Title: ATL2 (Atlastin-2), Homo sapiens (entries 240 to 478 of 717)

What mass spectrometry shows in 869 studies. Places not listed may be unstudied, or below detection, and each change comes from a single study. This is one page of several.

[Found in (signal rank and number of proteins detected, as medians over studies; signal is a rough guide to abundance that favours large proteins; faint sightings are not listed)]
• carotid atherosclerotic plaque | no. 2100 of 4400 (1 study)
• AML cells | no. 2400 of 6000 (3 studies, 2300 to 2600)
• umbilical vein endothelial cells | no. 2400 of 5900 (2 studies, 2200 to 2600)
• epithelial cells | no. 1700 of 2900 (1 study)
• RPMI-8226 cells | no. 2500 of 6200 (2 studies, 2300 to 2700)
• LNCaP AI cells | no. 2600 of 6700 (1 study)
• proximal tubular epithelial cells | no. 2500 of 6400 (1 study)
• MDA-MB-231 cells | no. 2200 of 4900 (25 studies, middle half 1900 to 2700)
• MOLT-4 cells | no. 2200 of 5000 (1 study)
• parietal cortex | no. 1900 of 3700 (1 study)
• H1975 cells | no. 1700 of 3000 (1 study)
• dermal fibroblasts | no. 2300 of 5400 (6 studies, 710 to 5000)
• HCT116 cells | no. 2500 of 6000 (25 studies, middle half 1900 to 2900)
• bronchial epithelial cells (Homo sapiens with Severe acute respiratory syndrome coronavirus 2) | no. 2300 of 5400 (1 study)
• iPSC-derived dopaminergic neurons | no. 3000 of 8800 (1 study)
• kidney tubulointerstitium | no. 2600 of 6800 (1 study)
• DU145 cells | no. 2500 of 6200 (2 studies, 1800 to 3200)
• low-density neutrophils | no. 1800 of 3200 (1 study)
• bile duct | no. 2200 of 4600 (1 study)
• HFFF2 cells (Homo sapiens with Human betaherpesvirus 5) | no. 2600 of 6800 (1 study)
• SW480 cells | no. 2700 of 6900 (7 studies, 1400 to 3400)
• HK-2 cells | no. 2200 of 4600 (2 studies, 2000 to 2400)
• occipital cortex | no. 2000 of 3800 (1 study)
• DLD-1 cells | no. 2400 of 5600 (6 studies, 1700 to 3100)
• NB4 cells | no. 2300 of 4900 (2 studies, 1900 to 2600)
• KM12L4a cells | no. 2400 of 5600 (1 study)
• esophagus | no. 2500 of 5800 (3 studies, 800 to 3200)
• bone marrow mesenchymal progenitor cells | no. 1900 of 3500 (1 study)
• H9 embryonic stem cells | no. 2200 of 4600 (1 study)
• iPSC-derived neuronal cells | no. 2800 of 7600 (1 study)
• AGS cells | no. 2300 of 5300 (3 studies, 2100 to 2400)
• urothelial tumor cells | no. 2000 of 3700 (1 study)
• HEK293T cells | no. 2400 of 5500 (33 studies, middle half 2100 to 2900)
• neural stem cells | no. 3000 of 8400 (2 studies, 1600 to 4400)
• perirhinal cortex | no. 2300 of 4900 (1 study)
• H4 cells | no. 2300 of 5100 (1 study)
• Huh1 cells | no. 2500 of 5900 (2 studies, 2400 to 2600)
• bone marrow plasma cells | no. 2300 of 4900 (2 studies, 2000 to 2600)
• Ramos cells | no. 2400 of 5500 (4 studies, 1700 to 2700)
• 1321N1 cells | no. 3400 of 11000 (1 study)
• hCMEC/D3 cells | no. 2400 of 5500 (2 studies, 1800 to 3100)
• colon organoids | no. 2800 of 7500 (1 study)
• H4 neuroglioma cells | no. 1900 of 3500 (1 study)
• LS180 cells | no. 3400 of 11000 (1 study)
• Huh7 xenograft tumor (Homo sapiens with Mus musculus) | no. 2200 of 4400 (1 study)
• SQ20B cells | no. 1900 of 3200 (1 study)
• HCT-15 cells | no. 2400 of 5400 (1 study)
• Caco-2 cells | no. 2300 of 4900 (6 studies, 1700 to 3200)
• KURAMOCHI cells | no. 2300 of 5100 (1 study)
• bone marrow stromal stem cells | no. 2000 of 3700 (1 study)
• A549 cells (Homo sapiens with Severe acute respiratory syndrome coronavirus 2) | no. 2200 of 4500 (3 studies, 2000 to 3600)
• OECM-1 cells | no. 2700 of 6700 (1 study)
• Huh7 cells (Homo sapiens with SARS coronavirus) | no. 2700 of 6500 (1 study)
• GSC456 glioblastoma stem cells | no. 2800 of 7000 (1 study)
• MFM223 and MDA-MB-231 cells | no. 2800 of 6900 (1 study)
• LS174T cells | no. 2600 of 6000 (1 study)
• prefrontal cortex | no. 3100 of 8500 (1 study)
• AML blasts | no. 2500 of 5800 (2 studies, 1700 to 3300)
• MOLM-13 cells | no. 2900 of 7600 (2 studies, 2300 to 3500)
• paraganglioma | no. 2000 of 3500 (1 study)
• prostate cancer organoids | no. 2800 of 7100 (1 study)
• HFE145 cells | no. 1600 of 2400 (1 study)
• GAMG cells | no. 2800 of 7000 (2 studies, 2300 to 3300)
• pancreatic stellate cells | no. 2200 of 4200 (1 study)
• craniopharyngioma | no. 2400 of 5300 (1 study)
• brain | no. 2300 of 4700 (3 studies, 1500 to 3300)
• colorectal tumor | no. 3000 of 8000 (2 studies, 2200 to 3900)
• EBC-1 cells | no. 2900 of 7100 (1 study)
• 22Rv1 cells | no. 2500 of 5600 (6 studies, 2100 to 3700)
• giant cell tumor of bone cells | no. 2900 of 7000 (1 study)
• cerebellum | no. 2100 of 3900 (1 study)
• ChiPS4 cells | no. 2100 of 3900 (1 study)
• cervical squamous cell carcinoma cells | no. 2700 of 6300 (1 study)
• AC16 cells | no. 2800 of 6500 (2 studies, 2600 to 2900)
• Caco-2 cells (Homo sapiens with Severe acute respiratory syndrome coronavirus 2) | no. 2400 of 5100 (4 studies, 2100 to 2800)
• pancreatic cancer cells | no. 2700 of 6300 (3 studies, 2600 to 3500)
• SUM159PT cells | no. 2600 of 5500 (3 studies, 2200 to 3400)
• hepatocytes | no. 2200 of 4300 (6 studies, 2000 to 3100)
• glioblastoma primary cells | no. 1900 of 3200 (1 study)
• patient-derived tumoroids | no. 2800 of 6600 (1 study)
• NBL-S cells | no. 2200 of 3900 (1 study)
• OE19 cells | no. 2000 of 3200 (1 study)
• K562 cells | no. 2800 of 6500 (18 studies, middle half 2700 to 3200)
• MEG-01 cells | no. 3000 of 7300 (2 studies, 2200 to 3700)
• limbal epithelial stem cells | no. 2200 of 4100 (1 study)
• N/TERT keratinocytes | no. 2400 of 4700 (1 study)
• MD55A3 cells | no. 3000 of 7700 (1 study)
• HFFF-TERT fibroblasts (Homo sapiens with Human betaherpesvirus 5) | no. 2900 of 7000 (2 studies, 2100 to 3700)
• fibroblasts | no. 2900 of 7000 (4 studies, 1700 to 4200)
• blastocyst | no. 2600 of 5800 (1 study)
• liver | no. 2500 of 5100 (11 studies, middle half 2100 to 2700)
• pericytes | no. 2800 of 6500 (1 study)
• HEK293T cells (Homo sapiens with Severe acute respiratory syndrome coronavirus 2) | no. 2500 of 5200 (1 study)
• left atrium | no. 2500 of 5300 (1 study)
• HFF-1 cells (Homo sapiens with Monkeypox virus) | no. 1900 of 3000 (1 study)
• HFFF-TERT fibroblasts (Homo sapiens with human cytomegalovirus) | no. 2700 of 5800 (1 study)
• COR-L24 cells | no. 3200 of 8500 (1 study)
• pericytes (Homo sapiens with Human immunodeficiency virus 1 with Severe acute respiratory syndrome coronavirus 2) | no. 2800 of 6500 (1 study)
• colon goblet cells | no. 2900 of 6800 (1 study)
• ovarian tumor | no. 3000 of 7300 (3 studies, 2400 to 3100)
• trophoblast stem cells | no. 2600 of 5200 (2 studies, 2500 to 2600)
• PC-3 and PC-3M cells | no. 1800 of 2600 (1 study)
• skin tumor | no. 2900 of 6500 (1 study)
• CA1 region of hippocampus | no. 2600 of 5300 (1 study)
• left ventricle | no. 2700 of 5600 (4 studies, 2400 to 3000)
• pericytes (Homo sapiens with Severe acute respiratory syndrome coronavirus 2) | no. 2900 of 6500 (1 study)
• hippocampus | no. 2600 of 5300 (1 study)
• colon mucosa | no. 2300 of 4200 (1 study)
• iPSC-derived midbrain dopaminergic neurons | no. 2900 of 6800 (2 studies, 2900 to 3000)
• epidermal keratinocytes | no. 2100 of 3400 (2 studies, 1600 to 2600)
• neutrophils | no. 1900 of 2800 (1 study)
• Hs 578T cells | no. 2700 of 5600 (2 studies, 1700 to 3700)
• NB1 cells | no. 3300 of 8300 (2 studies, 2300 to 4300)
• A375 cells | no. 2800 of 6000 (12 studies, middle half 2300 to 3400)
• OCI-AML3 cells | no. 2400 of 4300 (3 studies, 2200 to 2400)
• SK-N-BE(2)-C cells | no. 2500 of 4700 (1 study)
• 2102Ep cells | no. 2000 of 3200 (1 study)
• skin | no. 2600 of 5200 (3 studies, 2600 to 2800)
• H460 cells | no. 2500 of 4800 (2 studies, 1900 to 3100)
• ileum | no. 2200 of 3500 (1 study)
• RC-K8 cells | no. 3200 of 7800 (1 study)
• jejunal enteroids | no. 3000 of 6700 (1 study)
• CuFi-5 cells | no. 2200 of 3700 (1 study)
• PNT1A cells | no. 2700 of 5300 (1 study)
• kidney tubules | no. 2600 of 5000 (1 study)
• mesenchymal stem cells | no. 2900 of 6300 (3 studies, 1500 to 3000)
• 143B cells | no. 2500 of 4500 (1 study)
• brainstem organoids | no. 2000 of 3000 (1 study)
• Mast97 cells | no. 3500 of 8700 (1 study)
• sperm | no. 2700 of 5300 (2 studies, 1400 to 4000)
• pancreatic duct-like organoids | no. 2700 of 5200 (2 studies, 2300 to 3000)
• KM12C cells | no. 3100 of 6800 (1 study)
• MDA-MB-415 cells | no. 2400 of 4000 (1 study)
• Expi293F cells | no. 2200 of 3400 (1 study)
• monocyte-derived mature dendritic cells (Homo sapiens with Human alphaherpesvirus 1) | no. 2300 of 3900 (1 study)
• midbrain organoids | no. 3000 of 6300 (1 study)
• NCI-H660 cells | no. 3700 of 9500 (1 study)
• brain endothelial cells | no. 3500 of 8500 (1 study)
• T cells | no. 2600 of 4800 (2 studies, 2500 to 2700)
• vertebra | no. 2900 of 5700 (1 study)
• HT-29 cells | no. 3400 of 8300 (4 studies, 1900 to 4300)
• T2 cells | no. 2600 of 4700 (1 study)
• myotubes | no. 2600 of 4800 (1 study)
• Flp-In 293 cells | no. 3300 of 7700 (1 study)
• THP-1 macrophages (Homo sapiens with Vaccinia virus) | no. 3200 of 7200 (1 study)
• aortic endothelial cells | no. 3500 of 8600 (1 study)
• THP-1 cells | no. 3000 of 6100 (9 studies, middle half 2900 to 3400)
• kidney cortex | no. 3000 of 6200 (1 study)
• SK-OV-3 cells | no. 2700 of 4900 (2 studies, 2400 to 2900)
• KM12SM cells | no. 3100 of 6700 (1 study)
• bone marrow mesenchymal stem cells | no. 3200 of 7100 (1 study)
• cardiac organoids | no. 2700 of 5000 (2 studies, 2300 to 3100)
• Hep3B2.1-7 cells | no. 3100 of 6600 (1 study)
• Kasumi-1 cells | no. 2800 of 5200 (2 studies, 2400 to 3100)
• JHOC-5 cells | no. 3200 of 6900 (2 studies, 2800 to 3600)
• blood outgrowth endothelial cells | no. 3500 of 8300 (1 study)
• HUVEC | no. 3100 of 6500 (5 studies, 2000 to 4000)
• KBM-7 cells | no. 3400 of 7500 (1 study)
• SK-N-SH cells (Homo sapiens with Severe acute respiratory syndrome coronavirus 2) | no. 2600 of 4600 (1 study)
• JSQ-3 cells | no. 2200 of 3300 (1 study)
• LNCaP cells | no. 3100 of 6400 (4 studies, 2600 to 3800)
• QBI-293 cells | no. 3300 of 7000 (1 study)
• MKL-1 cells (Homo sapiens with Merkel cell polyomavirus) | no. 2400 of 3900 (1 study)
• diffuse intrinsic pontine glioma cells | no. 2400 of 3800 (1 study)
• myocardium | no. 3000 of 6000 (1 study)
• SNU-423 cells | no. 3200 of 6600 (1 study)
• glioblastoma cells | no. 3100 of 6400 (5 studies, 2000 to 3600)
• OMM2.5 cells | no. 2300 of 3400 (1 study)
• lung tumor | no. 3000 of 5700 (4 studies, 1900 to 3200)
• D283 Med cells | no. 3800 of 9600 (1 study)
• colorectal adenoma | no. 3100 of 6300 (2 studies, 3000 to 3200)
• bladder cancer cell lines | no. 2700 of 4900 (1 study)
• iPSC-derived cortical neurons | no. 2900 of 5500 (2 studies, 1800 to 4000)
• kidney | no. 2900 of 5400 (2 studies, 2400 to 3400)
• SW620 cells | no. 3300 of 6800 (3 studies, 2500 to 3700)
• SCC-25 cells | no. 2300 of 3300 (1 study)
• NCI-H1975 cells | no. 2900 of 5500 (2 studies, 1600 to 4300)
• SK-MEL-147 cells | no. 3500 of 8000 (1 study)
• UT-7 cells | no. 3000 of 5900 (1 study)
• endometrium | no. 2500 of 4000 (1 study)
• liver endothelial cells | no. 3700 of 8400 (1 study)
• dermal microvascular endothelial cells | no. 3300 of 6700 (2 studies, 2600 to 3900)
• C-28/I2 cells | no. 2500 of 3800 (1 study)
• KMS-34 cells | no. 2700 of 4700 (1 study)
• NCI-H292 cells | no. 3100 of 6000 (1 study)
• Capan-2 cells | no. 2400 of 3700 (2 studies, 1500 to 3300)
• MCF10A cells | no. 3400 of 7300 (4 studies, 2700 to 4000)
• HEL cells | no. 3000 of 5500 (1 study)
• subcutaneous adipose tissue | no. 2800 of 4800 (2 studies, 2700 to 2900)
• WM239A cells | no. 3400 of 7200 (1 study)
• hTERT RPE-1 cells | no. 3400 of 7100 (3 studies, 200 to 3800)
• breast tumor | no. 3300 of 6700 (1 study)
• placenta barrier model | no. 3400 of 7000 (1 study)
• liver sinusoidal endothelial cells | no. 3400 of 6800 (1 study)
• valve interstitial cells | no. 3500 of 7600 (1 study)
• CD8+ CAR-T cells | no. 3200 of 6400 (1 study)
• EGI-1 cells | no. 3100 of 5800 (1 study)
• kidney endothelial cells | no. 3700 of 8500 (1 study)
• HFF-1 cells (Homo sapiens with Human betaherpesvirus 5) | no. 2900 of 5100 (1 study)
• osteoblasts | no. 3400 of 7100 (1 study)
• lung endothelial cells | no. 3800 of 8500 (1 study)
• MUTZ-3 cells | no. 2600 of 4200 (1 study)
• KM12 cells | no. 2700 of 4300 (1 study)
• lung | no. 3500 of 7300 (4 studies, 2000 to 4200)
• melanoma | no. 3500 of 7400 (2 studies, 3000 to 4100)
• brain organoids (Homo sapiens with Oropouche virus) | no. 3000 of 5200 (1 study)
• SK-HEP-1 cells | no. 2500 of 3600 (1 study)
• iPSC-derived macrophages | no. 3900 of 9100 (1 study)
• WaGa cells (Homo sapiens with Merkel cell polyomavirus) | no. 2700 of 4200 (1 study)
• skin fibroblasts | no. 2800 of 4500 (3 studies, 1400 to 6100)
• colon | no. 2800 of 4400 (3 studies, 1600 to 2800)
• MM.1S cells | no. 3300 of 6400 (6 studies, 1500 to 4700)
• endothelial colony forming cells | no. 3800 of 8300 (1 study)
• foreskin fibroblasts | no. 3500 of 7200 (1 study)
• T-ALL cells | no. 3600 of 7500 (1 study)
• OCI-AML2 cells | no. 3200 of 6100 (1 study)
• HUVEC-CS cells | no. 3200 of 5900 (1 study)
• HCC1937 cells | no. 2700 of 4100 (1 study)
• pancreatic islets | no. 2900 of 4700 (1 study)
• cardiac endothelial cells | no. 3900 of 8400 (1 study)
• dermal lymphatic endothelial cells | no. 2900 of 4600 (1 study)
• iPSC-derived astrocytes | no. 3500 of 6800 (4 studies, 3400 to 4600)
• A-498 cells | no. 3100 of 5300 (2 studies, 2300 to 4000)
• Merkel cell carcinoma xenograft tumor (Homo sapiens with Mus musculus) | no. 4400 of 11000 (1 study)
• anterior lens capsule | no. 3200 of 5500 (1 study)
• HEK293 Flp-In cells | no. 3900 of 8400 (1 study)
• cultured adipocytes | no. 3300 of 6000 (1 study)
• breast | no. 3300 of 5900 (3 studies, 1400 to 3900)
• BeWo b30 cells | no. 2700 of 4000 (1 study)
• JJN-3 cells | no. 4000 of 8400 (1 study)
• OPM-2 cells | no. 3900 of 8100 (1 study)
• neurons | no. 3300 of 5800 (1 study)
• luminal progenitor cells | no. 3300 of 5800 (1 study)
• peripheral blood mononuclear cells | no. 3400 of 5900 (2 studies, 2400 to 4300)
• brain microvascular endothelial cells | no. 3200 of 5300 (3 studies, 2500 to 3500)
• testis | no. 3300 of 5700 (1 study)
• U251 cells | no. 3600 of 6600 (2 studies, 3000 to 4200)
• RPE-1 cells | no. 3000 of 4600 (1 study)
• HFF-1 cells | no. 3800 of 7200 (2 studies, 3200 to 4300)